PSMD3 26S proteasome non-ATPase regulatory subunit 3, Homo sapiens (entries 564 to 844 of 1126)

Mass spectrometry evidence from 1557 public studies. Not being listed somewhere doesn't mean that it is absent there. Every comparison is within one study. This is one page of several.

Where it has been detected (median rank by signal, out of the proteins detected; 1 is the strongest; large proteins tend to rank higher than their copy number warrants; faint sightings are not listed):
- BJ fibroblasts  rank 590 of 2500 (1 study)
- QH cells  rank 700 of 3500 (1 study)
- lung endothelial cells  rank 1100 of 8500 (1 study)
- A431/CCKBR cells  rank 700 of 3500 (1 study)
- brain endothelial cells  rank 1100 of 8500 (1 study)
- BPH1 cells  rank 470 of 1600 (1 study)
- premotor cortex  rank 730 of 3700 (1 study)
- kidney endothelial cells  rank 1100 of 8500 (1 study)
- jejunal enteroids  rank 980 of 6700 (1 study)
- iPSC-derived macrophages  rank 810 of 4500 (4 studies, 490 to 850)
- SGBS preadipocytes  rank 610 of 2600 (1 study)
- Burkitt lymphoma tumor  rank 840 of 4900 (1 study)
- endometrium  rank 760 of 4000 (1 study)
- placental villi (Homo sapiens with Zika virus)  rank 680 of 3200 (1 study)
- meningioma  rank 490 of 1600 (2 studies, 330 to 640)
- SUP-T1 cells  rank 630 of 2700 (2 studies, 500 to 760)
- left ventricle  rank 860 of 5000 (5 studies, 390 to 1900)
- chronic lymphocytic leukemia cells  rank 750 of 3800 (3 studies, 570 to 1100)
- placental villi  rank 690 of 3200 (1 study)
- coronary artery endothelial cells  rank 760 of 3900 (4 studies, 380 to 1400)
- blood outgrowth endothelial cells  rank 1100 of 8300 (1 study)
- ALL-SIL cells  rank 700 of 3300 (1 study)
- MO3.13 cells  rank 530 of 1800 (4 studies, 460 to 800)
- paraganglioma  rank 720 of 3500 (1 study)
- pancreatic tumor  rank 880 of 5100 (4 studies, 810 to 1200)
- LGG275 astrocytoma cells  rank 900 of 5300 (1 study)
- H292 cells  rank 510 of 1700 (1 study)
- HMEC-1 cells  rank 720 of 3300 (1 study)
- mature monocyte-derived dendritic cells (Homo sapiens with human herpesvirus 2)  rank 770 of 3800 (1 study)
- sonicate fluid  rank 650 of 2700 (1 study)
- NIH:OVCAR-3 cells  rank 880 of 4900 (1 study)
- T-ALL cells  rank 870 of 4800 (2 studies, 850 to 890)
- embryo  rank 430 of 1200 (1 study)
- entorhinal cortex  rank 870 of 4800 (1 study)
- prostate cancer organoids  rank 1100 of 7100 (1 study)
- MUTZ-3 cells  rank 820 of 4200 (1 study)
- monocyte-derived macrophages  rank 830 of 4300 (9 studies, middle half 480 to 1000)
- HaCaT cells  rank 720 of 3200 (8 studies, middle half 610 to 960)
- endometrial stromal cells  rank 450 of 1300 (1 study)
- Huh-7 Lunet cells  rank 660 of 2700 (1 study)
- liver endothelial cells  rank 1200 of 8400 (1 study)
- HD-MB03 cells  rank 840 of 4300 (2 studies, 590 to 1100)
- HFF-1 cells (Homo sapiens with Monkeypox virus)  rank 700 of 3000 (1 study)
- mature monocyte-derived dendritic cells (Homo sapiens with human herpesvirus 1)  rank 790 of 3800 (1 study)
- HPB-ALL cells  rank 730 of 3200 (1 study)
- DU145 cells  rank 1000 of 6200 (2 studies, 720 to 1300)
- HCC1937 cells  rank 820 of 4100 (1 study)
- prefrontal cortex  rank 920 of 5100 (2 studies, 800 to 1000)
- H1688 cells  rank 600 of 2200 (1 study)
- colorectal tumor  rank 820 of 4000 (5 studies, 680 to 1100)
- right atrium  rank 940 of 5200 (2 studies, 760 to 1100)
- HFFF-TERT fibroblasts (Homo sapiens with human cytomegalovirus)  rank 990 of 5800 (1 study)
- breast tumor  rank 790 of 3700 (8 studies, middle half 500 to 950)
- heart left ventricle  rank 850 of 4300 (4 studies, 540 to 1300)
- left atrium  rank 950 of 5300 (1 study)
- HPAC cells  rank 640 of 2400 (3 studies, 440 to 700)
- choroid plexus organoids  rank 1000 of 6300 (1 study)
- C1R cells  rank 620 of 2200 (1 study)
- SK-MEL-239 cells  rank 900 of 4700 (1 study)
- Capan-2 cells  rank 650 of 2400 (3 studies, 560 to 760)
- esophagus  rank 700 of 2800 (6 studies, 460 to 1200)
- monocyte-derived mature dendritic cells (Homo sapiens with Human alphaherpesvirus 1)  rank 830 of 3900 (1 study)
- monocyte-derived mature dendritic cells (Homo sapiens with Human alphaherpesvirus 2)  rank 830 of 3900 (1 study)
- adipose tissue mast cells  rank 730 of 3000 (1 study)
- mature monocyte-derived dendritic cells  rank 820 of 3800 (1 study)
- CD4+ T cells  rank 960 of 5200 (4 studies, 620 to 2100)
- intermediate monocytes  rank 860 of 4100 (1 study)
- cytotrophoblast progenitor cells  rank 730 of 2900 (1 study)
- intervertebral disc (Homo sapiens with Mycobacterium tuberculosis)  rank 500 of 1400 (1 study)
- teratoma  rank 790 of 3400 (1 study)
- glioblastoma cells  rank 810 of 3600 (7 studies, 180 to 1500)
- EGI-1 cells  rank 1000 of 5800 (1 study)
- SNU-387 cells  rank 1100 of 6300 (2 studies, 840 to 1300)
- RCC4 cells  rank 1100 of 6300 (1 study)
- skin  rank 770 of 3200 (12 studies, middle half 630 to 1100)
- 143B cells  rank 910 of 4500 (1 study)
- cartilage  rank 340 of 620 (1 study)
- blood neutrophils  rank 850 of 3800 (9 studies, middle half 640 to 1000)
- neutrophils  rank 740 of 2900 (5 studies, 650 to 1300)
- SUIT-2 cells  rank 660 of 2300 (2 studies, 570 to 740)
- monocyte-derived mature dendritic cells  rank 860 of 3900 (1 study)
- Huh7 xenograft tumor (Homo sapiens with Mus musculus)  rank 910 of 4400 (1 study)
- epithelium overlying fibroblastic foci  rank 690 of 2500 (1 study)
- KGN cells  rank 890 of 4100 (3 studies, 490 to 1000)
- pancreatic ductal adenocarcinoma cells  rank 530 of 1400 (1 study)
- skull  rank 900 of 4200 (2 studies, 750 to 1100)
- epidermal keratinocytes  rank 760 of 2900 (3 studies, 450 to 1200)
- hepatocytes  rank 840 of 3500 (7 studies, 670 to 1300)
- epidermis  rank 640 of 2100 (4 studies, 480 to 800)
- thoracic aorta  rank 1200 of 6800 (1 study)
- MDA-MB-415 cells  rank 900 of 4000 (1 study)
- adrenal medulla  rank 700 of 2400 (1 study)
- pancreatic tumor stroma  rank 620 of 1900 (1 study)
- anterior lens capsule  rank 1100 of 5500 (1 study)
- CaOV3 cells  rank 1000 of 5000 (1 study)
- interventricular septum  rank 1100 of 5400 (1 study)
- myotubes  rank 720 of 2500 (3 studies, 280 to 830)
- temporal cortex  rank 990 of 4800 (2 studies, 860 to 1100)
- perirhinal cortex  rank 1000 of 4900 (1 study)
- CD8+ CAR-T cells  rank 1100 of 6400 (1 study)
- patient-derived glioblastoma cells  rank 920 of 4100 (1 study)
- nasal mucosa  rank 910 of 4000 (1 study)
- intestinal organoid monolayers (Homo sapiens with microbial community)  rank 1100 of 6300 (1 study)
- thyroid gland  rank 910 of 4000 (3 studies, 840 to 1100)
- colon organoids  rank 840 of 3300 (3 studies, 550 to 900)
- NLF cells  rank 870 of 3600 (1 study)
- NUGC-4 cells  rank 700 of 2300 (1 study)
- liver metastasis  rank 1200 of 7000 (1 study)
- myocardium  rank 770 of 2800 (1 study)
- dermis  rank 730 of 2500 (2 studies, 660 to 800)
- gingiva  rank 550 of 1400 (1 study)
- circulating osteoprogenitor cells  rank 780 of 2900 (1 study)
- tumor interstitial fluid  rank 700 of 2200 (1 study)
- liver  rank 1000 of 4700 (21 studies, middle half 770 to 1200)
- primary hepatocytes  rank 1000 of 4900 (3 studies, 470 to 1400)
- A431 cells  rank 1200 of 6200 (4 studies, 700 to 1400)
- frontal cortex  rank 930 of 3900 (4 studies, 870 to 1200)
- C-33 A cells  rank 550 of 1400 (1 study)
- CD8+ T cell clones  rank 800 of 2800 (1 study)
- substantia nigra  rank 1100 of 5000 (2 studies, 790 to 1300)
- HCA2 fibroblasts  rank 670 of 2000 (1 study)
- platelets  rank 900 of 3500 (5 studies, 510 to 1200)
- ReN-derived astrocytes  rank 730 of 2300 (1 study)
- BT12 cells  rank 740 of 2400 (1 study)
- ileum  rank 900 of 3500 (1 study)
- lung adenocarcinoma cells  rank 1300 of 7100 (2 studies, 1200 to 1400)
- Hs 766T cells  rank 750 of 2400 (2 studies, 670 to 830)
- adrenal gland  rank 1200 of 6300 (3 studies, 960 to 1300)
- SiHa cells  rank 580 of 1400 (1 study)
- pancreatic ductal adenocarcinoma xenograft (Homo sapiens with Mus musculus)  rank 810 of 2800 (1 study)
- PL45 cells  rank 760 of 2500 (1 study)
- CFPAC-1 cells  rank 720 of 2200 (2 studies, 650 to 790)
- brain  rank 1000 of 4500 (4 studies, 680 to 1800)
- kidney cortex  rank 1100 of 4600 (2 studies, 990 to 1100)
- oral squamous cell carcinoma  rank 1000 of 4600 (1 study)
- NBL-S cells  rank 960 of 3900 (1 study)
- middle temporal gyrus  rank 880 of 3200 (1 study)
- naive B cells  rank 890 of 3300 (2 studies, 820 to 960)
- adipose-derived stem cells  rank 860 of 3100 (1 study)
- colon goblet cells  rank 1300 of 6800 (1 study)
- C3A cells  rank 920 of 3400 (1 study)
- SW1710 cells  rank 790 of 2500 (1 study)
- colon  rank 1000 of 4300 (8 studies, middle half 760 to 1300)
- frontal lobe  rank 860 of 3000 (1 study)
- OVSAHO cells  rank 1100 of 5000 (1 study)
- skin mast cells  rank 860 of 2900 (1 study)
- monocyte-derived dendritic cells  rank 740 of 2100 (1 study)
- sensorimotor cortex  rank 910 of 3200 (1 study)
- macrophages  rank 970 of 3600 (2 studies, 940 to 1000)
- kidney organoids  rank 1000 of 3800 (2 studies, 900 to 1100)
- lung alveoli  rank 670 of 1700 (1 study)
- mature scar  rank 610 of 1400 (1 study)
- AMO-1 cells  rank 1000 of 3900 (2 studies, 680 to 1400)
- mitral valve  rank 890 of 3000 (1 study)
- VM-Cub-1 cells  rank 800 of 2400 (1 study)
- monocytes  rank 890 of 2900 (4 studies, 310 to 1800)
- HCC827 cells  rank 1100 of 4500 (2 studies, 570 to 1600)
- HPDE cells  rank 830 of 2500 (1 study)
- pelvis  rank 1200 of 5400 (1 study)
- bone marrow leukemic blasts  rank 770 of 2200 (1 study)
- colon mucosa  rank 1000 of 3700 (4 studies, 940 to 1100)
- hepatocyte spheroids  rank 940 of 3200 (3 studies, 700 to 1200)
- transplanted colon organoids  rank 1100 of 4700 (1 study)
- vertebra bone marrow  rank 1200 of 5400 (1 study)
- cardiac microtissue  rank 960 of 3300 (1 study)
- SK-MEL-147 cells  rank 1500 of 8000 (1 study)
- OCI cells  rank 890 of 2900 (1 study)
- CuFi-5 cells  rank 1000 of 3700 (1 study)
- placenta  rank 760 of 2100 (2 studies, 540 to 980)
- muscle-tendon tissue  rank 920 of 3000 (1 study)
- hippocampus  rank 1100 of 4100 (4 studies, 840 to 1400)
- Hs68 cells  rank 570 of 1200 (1 study)
- CD8+ T cells  rank 860 of 2600 (3 studies, 650 to 910)
- breast lobules  rank 500 of 900 (1 study)
- MDA-MB-435 cells  rank 760 of 2000 (1 study)
- HMC3 cells  rank 1500 of 8100 (2 studies, 490 to 2500)
- tumor-associated macrophages  rank 1200 of 4700 (2 studies, 680 to 1600)
- pancreas  rank 1000 of 3600 (6 studies, 690 to 1300)
- OV231 cells  rank 1400 of 7200 (1 study)
- type 1 skeletal muscle fibers  rank 740 of 1900 (1 study)
- H1975 cells  rank 930 of 3000 (1 study)
- gingival epithelial cells  rank 580 of 1100 (1 study)
- pancreatic stroma  rank 770 of 2000 (1 study)
- BLM cells  rank 1500 of 7700 (1 study)
- cerebellum  rank 1100 of 3700 (5 studies, 880 to 1500)
- exocrine pancreas  rank 1300 of 5800 (2 studies)
- exocrine pancreas parenchyma  rank 860 of 2500 (1 study)
- soleus muscle  rank 1200 of 4700 (2 studies, 800 to 1600)
- olfactory mucosa  rank 1000 of 3300 (1 study)
- pheochromocytoma cells  rank 1100 of 3600 (1 study)
- differentiated SH-SY5Y cells  rank 650 of 1300 (1 study)
- maternal-fetal contact region  rank 620 of 1200 (1 study)
- liver microtissues  rank 640 of 1300 (1 study)
- pancreatic cancer cell lines  rank 1100 of 3500 (1 study)
- skeletal muscle fibers  rank 830 of 2200 (7 studies, 620 to 1600)
- skeletal muscle organoids  rank 540 of 920 (1 study)
- HCC38 cells  rank 560 of 960 (1 study)
- small airway  rank 920 of 2600 (1 study)
- HK-2 cells  rank 1200 of 4600 (2 studies, 990 to 1500)
- epithelial cells  rank 970 of 2900 (1 study)
- cerebral cortex  rank 1300 of 5500 (5 studies, 820 to 1900)
- RT-112 cells  rank 920 of 2600 (2 studies, 570 to 1300)
- parietal cortex  rank 1100 of 3700 (1 study)
- high-grade glioma  rank 1100 of 3500 (2 studies, 740 to 1400)
- KURAMOCHI cells  rank 1300 of 5100 (1 study)
- tear fluid  rank 950 of 2700 (6 studies, 330 to 1500)
- spleen  rank 1000 of 3200 (1 study)
- Purkinje cells  rank 1100 of 3400 (1 study)
- B cells  rank 990 of 2900 (3 studies, 630 to 1000)
- type 2 skeletal muscle fibers  rank 810 of 1900 (1 study)
- chorionic villi  rank 720 of 1500 (1 study)
- low-grade serous ovarian carcinoma cell lines  rank 1400 of 5500 (1 study)
- iPSC-derived skeletal muscle cells  rank 630 of 1200 (1 study)
- kidney  rank 1100 of 3600 (6 studies, 850 to 1500)
- blastocyst  rank 1400 of 5800 (1 study)
- head and neck squamous cell carcinoma tumor  rank 1800 of 9200 (1 study)
- alveolar type 2 epithelial cells  rank 950 of 2600 (1 study)
- skull bone marrow  rank 1200 of 4300 (1 study)
- ascending colon  rank 890 of 2300 (1 study)
- medulla oblongata  rank 1000 of 2900 (1 study)
- fibroblastic foci  rank 850 of 2000 (2 studies, 700 to 1000)
- vertebra  rank 1400 of 5700 (1 study)
- bone marrow  rank 1200 of 3800 (2 studies, 1000 to 1300)
- intrahepatic cholangiocarcinoma cell lines  rank 990 of 2700 (1 study)
- skeletal muscle  rank 890 of 2100 (16 studies, middle half 780 to 1100)
- right ventricle myocardium  rank 990 of 2600 (1 study)
- esophageal epithelium  rank 970 of 2500 (1 study)
- aortic smooth muscle cells  rank 1400 of 5300 (1 study)
- MD55A3 cells  rank 1700 of 7700 (1 study)
- visceral adipose tissue  rank 950 of 2400 (2 studies, 870 to 1000)
- endometrial organoids  rank 640 of 1100 (1 study)
- cultured adipocytes  rank 1500 of 6000 (1 study)
- jejunal enterocytes  rank 1500 of 6200 (1 study)
- H1944 cells  rank 1000 of 2700 (1 study)
- EBC-1 cells  rank 1400 of 5000 (2 studies, 1000 to 1800)
- amygdala  rank 840 of 1700 (1 study)
- left ventricle myocardium  rank 1100 of 2700 (2 studies, 900 to 1200)
- semen  rank 860 of 1800 (1 study)
- dorsolateral prefrontal cortex  rank 1100 of 2800 (1 study)
- femoral artery  rank 1200 of 3600 (1 study)
- jejunal mucosa  rank 1700 of 6400 (1 study)
- carotid artery  rank 960 of 2200 (1 study)
- pelvis bone marrow  rank 1500 of 5500 (1 study)
- meninges  rank 1100 of 2800 (2 studies)
- oral squamous cell carcinoma tissue  rank 870 of 1700 (1 study)
- metastatic tumor  rank 970 of 2100 (1 study)
- right atrial appendage  rank 1300 of 3900 (1 study)
- prostate  rank 1100 of 2500 (3 studies, 850 to 1300)
- ocular surface  rank 860 of 1600 (1 study)
- HepaRG cells  rank 1000 of 2200 (3 studies, 840 to 1200)
- intestine  rank 1100 of 2600 (1 study)
- brainstem  rank 1400 of 4000 (1 study)
- olfactory bulb  rank 1200 of 3000 (2 studies, 1000 to 1400)
- trigeminal ganglion  rank 1000 of 2300 (1 study)
- melanoma tumor  rank 1100 of 2700 (1 study)
- PEO1 cells  rank 1700 of 6300 (1 study)
- drain fluid  rank 840 of 1500 (1 study)
- temporal lobe  rank 1300 of 3800 (1 study)
- bile duct  rank 1500 of 4600 (1 study)
- heart  rank 1200 of 2800 (5 studies, 380 to 1400)
- mural thrombus  rank 930 of 1700 (1 study)
- air-liquid interface bronchial epithelial cultures (Homo sapiens with Rhinovirus C)  rank 980 of 1900 (1 study)
- prostate tumor orthograft (Homo sapiens with Mus musculus)  rank 1200 of 2700 (1 study)
- intracellular in epithelial cells (Pseudomonas aeruginosa with Homo sapiens)  rank 1500 of 4200 (1 study)
- subcutaneous adipose tissue  rank 1400 of 3900 (3 studies, 990 to 1900)
- occipital cortex  rank 1400 of 3800 (1 study)
- anus  rank 1100 of 2600 (1 study)
- appendix  rank 1000 of 2000 (1 study)
- bronchoalveolar lavage fluid  rank 1300 of 3300 (2 studies, 1200 to 1400)
- SCC-25 cells  rank 1300 of 3300 (1 study)
- uterine fluid  rank 1100 of 2400 (1 study)
- PANC-1 and stellate cell co-culture  rank 1100 of 2200 (1 study)
- colorectal adenoma  rank 1700 of 5200 (2 studies, 1600 to 1800)
- sputum  rank 1100 of 2200 (2 studies, 890 to 1300)
- lymph node  rank 1000 of 2000 (1 study)
- glomeruli  rank 1500 of 3800 (2 studies, 1100 to 1800)
- menstrual blood-derived mesenchymal stem cells  rank 850 of 1300 (1 study)
- Huh7 cells (Homo sapiens with Dengue virus)  rank 1000 of 1800 (1 study)
- kidney tubules  rank 1700 of 5000 (1 study)
- rectal cancer  rank 1500 of 4000 (1 study)
- amniotic fluid cells  rank 1300 of 2700 (1 study)